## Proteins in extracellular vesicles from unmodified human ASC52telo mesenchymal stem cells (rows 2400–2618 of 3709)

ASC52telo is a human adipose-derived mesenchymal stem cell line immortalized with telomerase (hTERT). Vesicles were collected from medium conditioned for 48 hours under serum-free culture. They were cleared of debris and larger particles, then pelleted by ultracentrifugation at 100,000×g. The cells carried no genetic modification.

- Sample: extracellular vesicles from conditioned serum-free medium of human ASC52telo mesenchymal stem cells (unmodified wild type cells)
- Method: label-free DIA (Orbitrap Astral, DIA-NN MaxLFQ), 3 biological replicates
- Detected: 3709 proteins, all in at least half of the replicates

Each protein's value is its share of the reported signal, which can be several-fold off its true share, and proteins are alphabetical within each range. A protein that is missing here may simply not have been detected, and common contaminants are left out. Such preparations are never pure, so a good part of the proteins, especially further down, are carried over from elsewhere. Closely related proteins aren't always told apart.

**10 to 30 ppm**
- Angio-associated migratory cell protein (AAMP)	usual location: cell membrane and cytoplasm
- Multidrug resistance-associated protein 1 (ABCC1)	usual location: cell membrane and basolateral cell membrane
- Medium-chain specific acyl-CoA dehydrogenase, mitochondrial (ACADM)	usual location: mitochondrion
- Acyl-coenzyme A thioesterase 1 (ACOT1/ACOT2)	usual location: cytoplasm and cytosol
- Actin-related protein 10 (ACTR10)	usual location: cytoplasm and cytoskeleton
- Beta-centractin (ACTR1B)	usual location: cytoplasm and cytoskeleton
- Aminoacylase-1 (ACY1)	usual location: cytoplasm
- A disintegrin and metalloproteinase with thrombospondin motifs 13 (ADAMTS13)	usual location: secreted
- Adhesion G protein-coupled receptor L2 (ADGRL2)	usual location: postsynaptic cell membrane
- ADP-dependent glucokinase (ADPGK)	usual location: secreted
- Arf-GAP domain and FG repeat-containing protein 1 (AGFG1)	usual location: nucleus and cytoplasmic vesicle
- Mitochondrial 10-formyltetrahydrofolate dehydrogenase (ALDH1L2/ALDH1L1)	usual location: mitochondrion
- Aldehyde dehydrogenase, mitochondrial (ALDH2/ALDH1B1/ALDH1A1/…)	usual location: mitochondrion
- N-acetylglucosamine-6-phosphate deacetylase (AMDHD2)
- Alpha-amylase 1B (AMY1B/AMY1A/AMY2B/…)	usual location: secreted
- Anoctamin-6 (ANO6)	usual location: cell membrane
- Arfaptin-1 (ARFIP1)	usual location: Golgi
- Rho GTPase-activating protein 18 (ARHGAP18)	usual location: cytoplasm
- Rho GDP-dissociation inhibitor 2 (ARHGDIB)	usual location: cytoplasm and cytosol
- Rho guanine nucleotide exchange factor 7 (ARHGEF7/ARHGEF6)	usual location: cell junction and focal adhesion
- Armadillo repeat-containing protein 8 (ARMC8)	usual location: nucleus and cytoplasm
- Probable bifunctional dTTP/UTP pyrophosphatase/methyltransferase protein (ASMTL)
- Asparagine synthetase [glutamine-hydrolyzing] (ASNS)
- Phospholipid-transporting ATPase IF (ATP11B/ATP11A/ATP11C)	usual location: recycling endosome membrane and early endosome
- V-type proton ATPase subunit d 1 (ATP6V0D1)	usual location: membrane and lysosome
- Ataxin-10 (ATXN10)	usual location: cytoplasm and perinuclear region
- Cell death regulator Aven (AVEN)	usual location: endomembrane system
- Galactosylgalactosylxylosylprotein 3-beta-glucuronosyltransferase 3 (B3GAT3)	usual location: Golgi
- N-acetyllactosaminide beta-1,3-N-acetylglucosaminyltransferase 2 (B3GNT2)	usual location: Golgi
- Branched-chain-amino-acid aminotransferase, mitochondrial (BCAT2)	usual location: mitochondrion
- Dual E2 ubiquitin-conjugating enzyme/E3 ubiquitin-protein ligase BIRC6 (BIRC6)	usual location: Golgi and endosome
- Brother of CDO (BOC)	usual location: cell membrane
- Splicing factor C9orf78 (C9orf78)	usual location: nucleus and chromosome
- Calpain-5 (CAPN5)
- Peripheral plasma membrane protein CASK (CASK)	usual location: nucleus and cytoplasm
- Cystathionine beta-synthase (CBS)	usual location: cytoplasm and nucleus
- Coiled-coil domain-containing protein 22 (CCDC22)	usual location: endosome and cytoplasm
- CD276 antigen (CD276)	usual location: membrane
- CD2 antigen cytoplasmic tail-binding protein 2 (CD2BP2)	usual location: cytoplasm and nucleus
- Translation initiation factor eIF2 assembly protein (CDC123)	usual location: cytoplasm
- Cyclin-dependent kinase 2 (CDK2)	usual location: cytoplasm and cytoskeleton
- Craniofacial development protein 1 (CFDP1)	usual location: chromosome and centromere
- Charged multivesicular body protein 6 (CHMP6)	usual location: endomembrane system and endosome membrane
- Probable cytosolic iron-sulfur protein assembly protein CIAO1 (CIAO1)	usual location: cytoplasm
- Creatine kinase B-type (CKB)	usual location: cytoplasm and cytosol
- Clathrin interactor 1 (CLINT1)	usual location: cytoplasm and perinuclear region
- Clustered mitochondria protein homolog (CLUH)	usual location: cytoplasm and cytoplasmic granule
- CKLF-like MARVEL transmembrane domain-containing protein 3 (CMTM3)	usual location: membrane
- COMM domain-containing protein 10 (COMMD10)	usual location: cytoplasm and nucleus
- COP9 signalosome complex subunit 7b (COPS7B)	usual location: cytoplasm and nucleus
- Cleavage and polyadenylation specificity factor subunit 1 (CPSF1)	usual location: nucleus and nucleoplasm
- Beta/gamma crystallin domain-containing protein 1 (CRYBG1)
- Cysteine and glycine-rich protein 2 (CSRP2)	usual location: nucleus
- Beta-catenin-like protein 1 (CTNNBL1)	usual location: nucleus and cytoplasm
- Cullin-4A (CUL4A)
- Cullin-7 (CUL7)	usual location: cytoplasm and cytoskeleton
- C-X-C motif chemokine 6 (CXCL6)	usual location: secreted
- ATP-dependent RNA helicase DDX19B (DDX19B/DDX19A)	usual location: cytoplasm and nucleus
- Putative DENN domain-containing protein 10 B (DENND10P1/DENND10)	usual location: late endosome
- Disco-interacting protein 2 homolog C (DIP2C/DIP2A)
- Scavenger receptor cysteine-rich domain-containing protein DMBT1 (DMBT1)	usual location: secreted
- DnaJ homolog subfamily C member 9 (DNAJC9)	usual location: nucleus and cytoplasm
- 5-hydroxymethyl-dUMP N-hydrolase (DNPH1)	usual location: cytoplasm and nucleus
- Putative segment polarity protein dishevelled homolog DVL1P1 (DVL1P1/DVL2/DVL1/…)	usual location: cytoplasm
- Elongation factor-like GTPase 1 (EFL1)
- Translation initiation factor eIF2B subunit alpha (EIF2B1)	usual location: cytoplasm and cytosol
- Engulfment and cell motility protein 2 (ELMO2)	usual location: cytoplasm and cytosol
- Ectonucleoside triphosphate diphosphohydrolase 6 (ENTPD6)	usual location: Golgi and secreted
- EGF domain-specific O-linked N-acetylglucosamine transferase (EOGT)	usual location: endoplasmic reticulum
- Electron transfer flavoprotein subunit alpha, mitochondrial (ETFA)	usual location: mitochondrion
- Electron transfer flavoprotein subunit beta (ETFB)	usual location: mitochondrion
- Exosome complex component RRP41 (EXOSC4)	usual location: cytoplasm and nucleus
- Oxaloacetate tautomerase FAHD2B, mitochondrial (FAHD2B/FAHD2A)	usual location: mitochondrion
- Constitutive coactivator of PPAR-gamma-like protein 1 (FAM120A)	usual location: cytoplasm and cell membrane
- Fibroblast growth factor receptor 1 (FGFR1)	usual location: cell membrane and nucleus
- Tissue alpha-L-fucosidase (FUCA1)	usual location: lysosome
- Frizzled-1 (FZD1)	usual location: cell membrane
- N-acetylgalactosaminyltransferase 7 (GALNT7)	usual location: Golgi
- Growth/differentiation factor 11 (GDF11)	usual location: secreted
- Growth/differentiation factor 15 (GDF15)	usual location: secreted
- Guanine nucleotide-binding protein subunit alpha-13 (GNA13)	usual location: cell membrane and melanosome
- Golgin subfamily A member 7 (GOLGA7/GOLGA7B)	usual location: Golgi
- Golgi reassembly-stacking protein 2 (GORASP2)	usual location: Golgi and endoplasmic reticulum
- Glutathione S-transferase Mu 3 (GSTM3)	usual location: cytoplasm
- Hydroxyacylglutathione hydrolase, mitochondrial (HAGH)	usual location: mitochondrion and cytoplasm
- Protein HEXIM1 (HEXIM1)	usual location: nucleus and cytoplasm
- Hedgehog-interacting protein (HHIP)	usual location: cell membrane and secreted
- Protein Hook homolog 3 (HOOK3)	usual location: cytoplasm and cytoskeleton
- Histone PARylation factor 1 (HPF1)	usual location: chromosome and nucleus
- Heat shock-related 70 kDa protein 2 (HSPA2)	usual location: cytoplasm and cytoskeleton
- Intercellular adhesion molecule 1 (ICAM1)	usual location: membrane
- Isopentenyl-diphosphate Delta-isomerase 1 (IDI1)	usual location: peroxisome
- Interferon-induced 35 kDa protein (IFI35)	usual location: cytoplasm and nucleus
- Interferon-induced protein with tetratricopeptide repeats 5 (IFIT5)	usual location: cell projection and ruffle membrane
- Insulin-like growth factor 2 mRNA-binding protein 1 (IGF2BP1)	usual location: nucleus and cytoplasm
- Importin-4 (IPO4)	usual location: cytoplasm and nucleus
- Ubiquitin-like protein ISG15 (ISG15)	usual location: cytoplasm and secreted
- Integrin alpha-2 (ITGA2)	usual location: membrane
- Protein IWS1 homolog (IWS1)	usual location: nucleus
- Tyrosine-protein kinase JAK1 (JAK1)	usual location: endomembrane system
- Kinesin-like protein KIF23 (KIF23)	usual location: nucleus and cytoplasm
- Kinesin light chain 4 (KLC4)	usual location: cytoplasm and cytoskeleton
- Plasma kallikrein (KLKB1)	usual location: secreted
- GTPase KRas (KRAS)	usual location: cell membrane and endomembrane system
- Keratin, type I cytoskeletal 19 (KRT19)
- Laminin subunit alpha-3 (LAMA3)	usual location: secreted and extracellular space
- Laminin subunit beta-3 (LAMB3)	usual location: secreted and extracellular space
- Leucine carboxyl methyltransferase 1 (LCMT1)
- Galectin-7 (LGALS7)	usual location: cytoplasm and nucleus
- Endoplasmic reticulum junction formation protein lunapark (LNPK)	usual location: endoplasmic reticulum
- Limbic system-associated membrane protein (LSAMP)	usual location: cell membrane
- U6 snRNA-associated Sm-like protein LSm6 (LSM6)	usual location: cytoplasm and nucleus
- Lanosterol synthase (LSS)	usual location: endoplasmic reticulum
- Cell growth-regulating nucleolar protein (LYAR)	usual location: nucleus and nucleolus
- Membrane-associated guanylate kinase, WW and PDZ domain-containing protein 1 (MAGI1)	usual location: cell junction and tight junction
- Microtubule-associated protein 1S (MAP1S)	usual location: nucleus and cytoplasm
- Dual specificity mitogen-activated protein kinase kinase 3 (MAP2K3)
- Mitogen-activated protein kinase 3 (MAPK3)	usual location: cytoplasm and nucleus
- Mitogen-activated protein kinase 7 (MAPK7)	usual location: cytoplasm and nucleus
- Monoglyceride lipase (MGLL)	usual location: cytoplasm and cytosol
- Protein MIX23 (MIX23)
- Stromelysin-3 (MMP11)	usual location: secreted and extracellular space
- Mortality factor 4-like protein 2 (MORF4L2)	usual location: nucleus
- Condensin complex subunit 1 (NCAPD2)	usual location: nucleus and cytoplasm
- Condensin complex subunit 2 (NCAPH)	usual location: nucleus and cytoplasm
- Merlin (NF2)	usual location: cell projection and filopodium membrane
- Nuclear factor NF-kappa-B p105 subunit (NFKB1)	usual location: cytoplasm and nucleus
- NIF3-like protein 1 (NIF3L1)	usual location: cytoplasm and nucleus
- Omega-amidase NIT2 (NIT2)	usual location: cytoplasm
- Nucleoside diphosphate kinase 3 (NME3)	usual location: mitochondrion and cytoplasm
- Nuclear receptor-binding protein (NRBP1)	usual location: cytoplasm and cell cortex
- RNA cytosine C(5)-methyltransferase NSUN2 (NSUN2)	usual location: nucleus and nucleolus
- Nuclear pore complex protein Nup205 (NUP205)	usual location: nucleus and nuclear pore complex
- Nucleoporin Nup37 (NUP37)	usual location: chromosome and centromere
- Nuclear pore complex protein Nup50 (NUP50)	usual location: nucleus and nuclear pore complex
- Nucleoredoxin (NXN)	usual location: cytoplasm and cytosol
- NXPE family member 3 (NXPE3)	usual location: secreted
- 2-oxoglutarate dehydrogenase complex component E1 (OGDH)	usual location: mitochondrion and nucleus
- Opioid growth factor receptor (OGFR)	usual location: cytoplasm and nucleus
- 5-oxoprolinase (OPLAH)	usual location: cytoplasm and cytosol
- Endoplasmic reticulum protein SC65 (P3H4)	usual location: endoplasmic reticulum
- Embryonic polyadenylate-binding protein 2 (PABPN1L/PABPN1)	usual location: cytoplasm
- Poly(A)-specific ribonuclease PARN (PARN)	usual location: nucleus and cytoplasm
- Programmed cell death protein 4 (PDCD4)	usual location: nucleus and cytoplasm
- Retinal rod rhodopsin-sensitive cGMP 3',5'-cyclic phosphodiesterase subunit delta (PDE6D)	usual location: cytoplasm and cytosol
- Pyruvate dehydrogenase E1 component subunit alpha, somatic form, mitochondrial (PDHA1)	usual location: mitochondrion
- Plakophilin-1 (PKP1)	usual location: cell junction and desmosome
- Pleckstrin homology domain-containing family O member 2 (PLEKHO2)
- Plastin-1 (PLS1)	usual location: cytoplasm and cell projection
- Polyribonucleotide nucleotidyltransferase 1, mitochondrial (PNPT1)	usual location: cytoplasm and mitochondrion
- Protein O-glucosyltransferase 1 (POGLUT1)	usual location: endoplasmic reticulum
- DNA-directed RNA polymerase I subunit RPA34 (POLR1G)	usual location: nucleus and nucleolus
- DNA-directed RNA polymerases I, II, and III subunit RPABC3 (POLR2H)	usual location: nucleus and nucleolus
- Serine/threonine-protein phosphatase 2A regulatory subunit B'' subunit beta (PPP2R3B/PPP2R3A)	usual location: nucleus
- Serine/threonine-protein phosphatase 4 catalytic subunit (PPP4C)	usual location: cytoplasm and nucleus
- Endothelial protein C receptor (PROCR)	usual location: membrane
- Neurotrypsin (PRSS12)	usual location: secreted
- Presenilin-1 (PSEN1/PSEN2)	usual location: endoplasmic reticulum and Golgi
- Protein tyrosine phosphatase type IVA 1 (PTP4A1)	usual location: cell membrane and early endosome
- Receptor-type tyrosine-protein phosphatase eta (PTPRJ)	usual location: cell membrane and cell projection
- Pyrroline-5-carboxylate reductase 2 (PYCR2)	usual location: cytoplasm and mitochondrion
- Rab3 GTPase-activating protein catalytic subunit (RAB3GAP1)	usual location: cytoplasm and endoplasmic reticulum
- Ras-related protein Rab-8B (RAB8B)	usual location: cell membrane and cytoplasmic vesicle
- Rab GTPase-binding effector protein 1 (RABEP1)	usual location: cytoplasm and early endosome
- Rab GTPase-activating protein 1 (RABGAP1)	usual location: cytoplasm and cytosol
- Geranylgeranyl transferase type-2 subunit beta (RABGGTB)
- Double-strand-break repair protein rad21 homolog (RAD21)	usual location: nucleus and chromosome
- RNA-binding protein 14 (RBM14)	usual location: nucleus and nucleolus
- Splicing factor 45 (RBM17)	usual location: nucleus
- Receptor expression-enhancing protein 3 (REEP3)	usual location: endoplasmic reticulum
- 2-iminobutanoate/2-iminopropanoate deaminase (RIDA)	usual location: cytoplasm and nucleus
- Roundabout homolog 1 (ROBO1)	usual location: cell membrane and cell projection
- Dolichyl-diphosphooligosaccharide--protein glycosyltransferase subunit 2 (RPN2)	usual location: endoplasmic reticulum
- SUMO-activating enzyme subunit 1 (SAE1)	usual location: nucleus
- Histone deacetylase complex subunit SAP18 (SAP18)	usual location: nucleus and cytoplasm
- Protein scribble homolog (SCRIB)	usual location: cell membrane and cell junction
- Selenoprotein M (SELENOM)	usual location: cytoplasm and perinuclear region
- Semaphorin-4B (SEMA4B)	usual location: membrane
- Splicing factor 1 (SF1)	usual location: nucleus
- SWI/SNF-related matrix-associated actin-dependent regulator of chromatin subfamily B member 1 (SMARCB1)	usual location: nucleus
- SWI/SNF complex subunit SMARCC1 (SMARCC1)	usual location: nucleus and cytoplasm
- WD40 repeat-containing protein SMU1 (SMU1)	usual location: cytoplasm and nucleus
- Protein-lysine N-trimethyltransferase SMYD5 (SMYD5)	usual location: cytoplasm
- Sorting nexin-33 (SNX33)	usual location: cytoplasm and cytosol
- Spartin (SPART)	usual location: cytoplasm and midbody
- Serine/arginine repetitive matrix protein 1 (SRRM1)	usual location: nucleus
- Serine/arginine repetitive matrix protein 2 (SRRM2)	usual location: nucleus
- Serine/arginine-rich splicing factor 5 (SRSF5)	usual location: nucleus
- CMP-N-acetylneuraminate-beta-galactosamide-alpha-2,3-sialyltransferase 1 (ST3GAL1)	usual location: Golgi and secreted
- Starch-binding domain-containing protein 1 (STBD1)	usual location: preautophagosomal structure membrane and endoplasmic reticulum
- Metalloreductase STEAP3 (STEAP3)	usual location: endosome membrane
- Serine/threonine-protein kinase 38-like (STK38L/STK38)	usual location: cytoplasm and cytoskeleton
- Syntaxin-binding protein 3 (STXBP3)	usual location: cytoplasm and cytosol
- Formylglycine-generating enzyme (SUMF1)	usual location: endoplasmic reticulum
- SUZ RNA-binding domain-containing (SZRD1)
- TBC1 domain family member 2A (TBC1D2)	usual location: cytoplasm and cytoplasmic vesicle
- TBC1 domain family member 23 (TBC1D23)	usual location: Golgi and cytoplasmic vesicle
- Fructose-2,6-bisphosphatase TIGAR (TIGAR)	usual location: cytoplasm and nucleus
- Thymidine kinase, cytosolic (TK1)	usual location: cytoplasm
- Transmembrane emp24 domain-containing protein 4 (TMED4)	usual location: endoplasmic reticulum
- Transmembrane protein 104 (TMEM104)	usual location: membrane
- Transmembrane protein 87A (TMEM87A)	usual location: cell membrane and Golgi
- Torsin-1A-interacting protein 2 (TOR1AIP2)	usual location: endoplasmic reticulum and nucleus
- Elongation factor Tu, mitochondrial (TUFM)	usual location: mitochondrion
- Ubiquitin-like modifier-activating enzyme 5 (UBA5)	usual location: cytoplasm and nucleus
- Ubiquitin-conjugating enzyme E2 H (UBE2H)
- Ubiquitin-protein ligase E3A (UBE3A)	usual location: cytoplasm and nucleus
- Uridine-cytidine kinase-like 1 (UCKL1)	usual location: cytoplasm and nucleus
- Cytochrome b-c1 complex subunit 1, mitochondrial (UQCRC1)	usual location: mitochondrion
- Ubiquitin carboxyl-terminal hydrolase 24 (USP24)
- Vang-like protein 1 (VANGL1)	usual location: cell membrane
- Vacuolar protein-sorting-associated protein 36 (VPS36)	usual location: cytoplasm and endosome
- tRNA (34-2'-O)-methyltransferase regulator WDR6 (WDR6)	usual location: cytoplasm
- Serine/threonine-protein kinase WNK1 (WNK1)	usual location: cytoplasm and nucleus
- Exportin-4 (XPO4)	usual location: cytoplasm and nucleus
- DNA repair protein XRCC4 (XRCC4)	usual location: nucleus and chromosome
- Transcriptional coactivator YAP1 (YAP1)	usual location: cytoplasm and nucleus
- Zinc finger CCCH-type antiviral protein 1 (ZC3HAV1)	usual location: cytoplasm and nucleus
- Centromere/kinetochore protein zw10 homolog (ZW10)	usual location: cytoplasm and endoplasmic reticulum